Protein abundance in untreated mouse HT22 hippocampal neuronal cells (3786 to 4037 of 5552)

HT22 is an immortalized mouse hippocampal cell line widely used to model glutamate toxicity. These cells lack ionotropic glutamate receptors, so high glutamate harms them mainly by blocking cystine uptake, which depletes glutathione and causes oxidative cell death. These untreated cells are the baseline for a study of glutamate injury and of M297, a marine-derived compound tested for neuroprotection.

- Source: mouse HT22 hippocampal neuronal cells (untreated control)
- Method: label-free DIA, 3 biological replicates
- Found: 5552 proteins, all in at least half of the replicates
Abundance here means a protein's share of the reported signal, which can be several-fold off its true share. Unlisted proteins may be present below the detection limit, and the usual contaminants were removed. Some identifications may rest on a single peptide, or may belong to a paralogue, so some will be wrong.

rank	gene name	accession	share (ppm)
3786	Calhm2	Q8VEC4	12
3787	Rab33b	O35963	12
3788	Mcur1	Q9CXD6	12
3789	Papola	Q61183	12
3790	Usp34	Q6ZQ93	12
3791	Bccip	Q9CWI3	12
3792	Slc7a1	Q09143	12
3793	Wdr55	Q9CX97	12
3794	Rab11fip5	Q8R361	12
3795	Ass1	P16460	12
3796	Faap100	A2ACJ2	12
3797	Ddx59	Q9DBN9	12
3798	Smarca2	Q6DIC0	12
3799	Cstf1	Q99LC2	12
3800	Ubfd1	Q78JW9	12
3801	Mrps33	Q9D2R8	12
3802	Tbp	P29037	12
3803	Atxn2	O70305	12
3804	Chaf1a	Q9QWF0	12
3805	Atad5	Q4QY64	12
3806	Pomgnt1	Q91X88	12
3807	Cog2	Q921L5	12
3808	Nek7	Q9ES74	12
3809	Ror1	Q9Z139	12
3810	Dnttip2	Q8R2M2	12
3811	Mapre2	Q8R001	12
3812	Rfxap	Q8VCG9	12
3813	Ttc5	Q99LG4	12
3814	Ddi2	A2ADY9	12
3815	Mars2	Q499X9	12
3816	Gltp	Q9JL62	12
3817	Ikbke	Q9R0T8	12
3818	Frg1	P97376	12
3819	Tor3a	Q9ER38	12
3820	Akap1	O08715	12
3821	Tfcp2	Q9ERA0	12
3822	Ftsj3	Q9DBE9	12
3823	Rufy2	Q8R4C2	12
3824	Mier1	Q5UAK0	12
3825	Lrrc1	Q80VQ1	12
3826	Ttc33	Q9D6K7	12
3827	Pelo	Q80X73	12
3828	Rab3ip	Q68EF0	12
3829	Usp19	Q3UJD6	12
3830	Med27	Q9DB40	12
3831	Antkmt	Q501J2	12
3832	Usf1	Q61069	12
3833	Ei24	Q61070	12
3834	Tmem222	Q8BVA2	12
3835	Chst12	Q99LL3	12
3836	Zdhhc20	Q5Y5T1	12
3837	Pwp1	Q99LL5	12
3838	Ints11	Q9CWS4	12
3839	Lyar	Q08288	12
3840	Rela	Q04207	12
3841	Alg11	Q3TZM9	12
3842	Q5EBG8	Q5EBG8	12
3843	Ankrd44	B2RXR6	12
3844	Atg2b	Q80XK6	12
3845	Wdr41	Q3UDP0	12
3846	Rhoq	Q8R527	12
3847	Tmem59	Q9QY73	12
3848	Dcxr	Q91X52	12
3849	Ogfod1	Q3U0K8	12
3850	Traf2	P39429	12
3851	Med25	Q8VCB2	12
3852	Foxred1	Q3TQB2	12
3853	Q8C3W1	Q8C3W1	12
3854	Ankmy2	Q3TPE9	12
3855	Rassf1	Q99MK9	12
3856	Tsnax	Q9QZE7	12
3857	Ngdn	Q9DB96	12
3858	Pdzd8	B9EJ80	12
3859	Tmem41b	Q8K1A5	12
3860	Gnpda2	Q9CRC9	12
3861	Clec16a	Q80U30	12
3862	DSCC1	Q14AI0	11
3863	Setd6	Q9CWY3	11
3864	Nek9	Q8K1R7	11
3865	Trabd	Q99JY4	11
3866	Mfn2	Q80U63	11
3867	Jak3	Q62137	11
3868	Telo2	Q9DC40	11
3869	Ctnnbip1	Q9JJN6	11
3870	Zc2hc1a	Q8BJH1	11
3871	Deptor	Q570Y9	11
3872	Dock11	A2AF47	11
3873	Mrps5	Q99N87	11
3874	Luzp1	Q8R4U7	11
3875	Hyi	Q8R1F5	11
3876	Fez2	Q6TYB5	11
3877	Dnph1	Q80VJ3	11
3878	Rab24	P35290	11
3879	Arid1b	E9Q4N7	11
3880	Mid2	Q9QUS6	11
3881	Flcn	Q8QZS3	11
3882	Rnmt	Q9D0L8	11
3883	Gar1	Q9CY66	11
3884	Dhx8	A2A4P0	11
3885	Slc35a2	Q9R0M8	11
3886	Lypla2	Q9WTL7	11
3887	Polr3c	Q9D483	11
3888	Enpp4	Q8BTJ4	11
3889	Amy2a5	P00688	11
3890	Nhlrc2	Q8BZW8	11
3891	Mzt2	Q9CQ25	11
3892	Zc3h15	Q3TIV5	11
3893	Paxbp1	P58501	11
3894	Uevld	Q3U1V6	11
3895	Stim1	P70302	11
3896	Wdr19	Q3UGF1	11
3897	Tatdn1	Q6P8M1	11
3898	Arhgef25	Q9CWR0	11
3899	Nme3	Q9WV85	11
3900	Ncoa5	Q91W39	11
3901	Pisd	Q8BSF4	11
3902	Paox	Q8C0L6	11
3903	Pyroxd2	Q3U4I7	11
3904	Wdr45b	Q9CR39	11
3905	Baz1a	O88379	11
3906	Irf2bp2	E9Q1P8	11
3907	Csk	P41241	11
3908	Gng10	Q9CXP8	11
3909	Osbpl3	Q9DBS9	11
3910	Srpk2	O54781	11
3911	Gsta1	P13745	11
3912	Agfg1	Q8K2K6	11
3913	Sesn2	P58043	11
3914	Msrb3	Q8BU85	11
3915	Smc5	Q8CG46	11
3916	Chd2	E9PZM4	11
3917	Mreg	Q6NVG5	11
3918	Gpn3	Q9D3W4	11
3919	Prkag2	Q91WG5	11
3920	Msmo1	Q9CRA4	11
3921	Fbxl4	Q8BH70	11
3922	Adat1	Q9JHI2	11
3923	Nmnat3	Q99JR6	11
3924	Trappc2	Q9CQP2	11
3925	Trappc12	Q8K2L8	11
3926	Kin	Q8K339	11
3927	Farp2	Q91VS8	11
3928	Vps33b	P59016	11
3929	Rapgef2	Q8CHG7	11
3930	Ptcd1	Q8C2E4	11
3931	Lrch3	Q8BVU0	11
3932	Fam111a	Q9D2L9	11
3933	Kri1	Q8VDQ9	11
3934	Dmxl1	Q6PNC0	11
3935	Dst	Q91ZU6	11
3936	Appl2	Q8K3G9	11
3937	Pin4	Q9CWW6	11
3938	Tlr4	Q9QUK6	11
3939	Incenp	Q9WU62	11
3940	Alkbh5	Q3TSG4	11
3941	Ppfia2	Q8BSS9	11
3942	Smap1	Q91VZ6	11
3943	Aars2	Q14CH7	11
3944	Dnajc19	Q9CQV7	11
3945	Alg12	Q8VDB2	11
3946	Nherf1	P70441	11
3947	Nptxr	Q99J85	11
3948	Ptcd2	Q8R3K3	11
3949	Dbr1	Q923B1	11
3950	Slc6a9	P28571	11
3951	Rprd1a	Q8VDS4	11
3952	Tmem53	Q9D0Z3	11
3953	Lsm1	Q8VC85	11
3954	Igbp1	Q61249	11
3955	Vkorc1l1	Q6TEK5	11
3956	Cnnm4	Q69ZF7	11
3957	Zzef1	Q5SSH7	11
3958	Timeless	Q9R1X4	11
3959	Pard3	Q99NH2	11
3960	Snx25	Q3ZT31	11
3961	Rhob	P62746	11
3962	Sec16a	E9QAT4	11
3963	Lsm14b	Q8CGC4	11
3964	Suox	Q8R086	11
3965	Cyp4f14	Q9EP75	11
3966	Arrb1	Q8BWG8	11
3967	Map7d3	A2AEY4	11
3968	Nat8l	Q3UGX3	11
3969	Hspa2	P17156	11
3970	Slc29a1	Q9JIM1	11
3971	Scaf4	Q7TSH6	11
3972	Nit1	Q8VDK1	11
3973	Septin10	Q8C650	11
3974	Atp13a3	Q5XF89	11
3975	Thoc1	Q8R3N6	11
3976	Dnajc14	Q921R4	11
3977	Serpinb1a	Q9D154	10
3978	Derl2	Q8BNI4	10
3979	Chkb	O55229	10
3980	Ints14	Q8R3P6	10
3981	Pign	Q9R1S3	10
3982	Gde1	Q9JL56	10
3983	Ubr7	Q8BU04	10
3984	Cyth3	O08967	10
3985	Atrn	Q9WU60	10
3986	Erbb2	P70424	10
3987	S100a11	P50543	10
3988	Dcaf8	Q8N7N5	10
3989	Prrx1	P63013	10
3990	Rabep2	Q91WG2	10
3991	Aim2	Q91VJ1	10
3992	Vps50	Q8CI71	10
3993	Dck	P43346	10
3994	Nudt19	P11930	10
3995	Samd9l	Q69Z37	10
3996	Psmb9	P28076	10
3997	Cdk9	Q99J95	10
3998	Smad2	Q62432	10
3999	Ube2q1	Q7TSS2	10
4000	Septin5	Q9Z2Q6	10
4001	Tmem94	Q7TSH8	10
4002	Cstpp1	Q8BHR8	10
4003	Gpx7	Q99LJ6	10
4004	Oxsm	Q9D404	10
4005	Isyna1	Q9JHU9	10
4006	Rdh13	Q8CEE7	10
4007	Mtnd4	P03911	10
4008	Nxt2	Q3UNA4	10
4009	Mcrip1	Q3UGS4	10
4010	Dyrk1a	Q61214	10
4011	Klhdc2	Q4G5Y1	10
4012	Dmac2l	Q9CRA7	10
4013	Mbnl2	Q8C181	10
4014	Bbx	Q8VBW5	10
4015	Smarcd1	Q61466	10
4016	Carnmt1	Q80UY1	10
4017	Runx1	Q03347	10
4018	Rmnd5a	Q80YQ8	10
4019	Nrf1	Q9WU00	10
4020	Ppme1	Q8BVQ5	10
4021	Scd1	P13516	10
4022	Ulk1	O70405	10
4023	Zc3h18	Q0P678	10
4024	Cgas	Q8C6L5	10
4025	Txndc9	Q9CQ79	10
4026	Nsl1	Q8K305	10
4027	Decr2	Q9WV68	10
4028	Ctbs	Q8R242	10
4029	Sidt2	Q8CIF6	10
4030	Ttc21b	Q0HA38	10
4031	Fam20b	Q8VCS3	10
4032	Fv1	P70213	10
4033	Hikeshi	Q9DD02	10
4034	Cdc34	Q8CFI2	10
4035	Rpp38	Q80UU2	10
4036	Eif1	P48024	10
4037	Nucks1	Q80XU3	10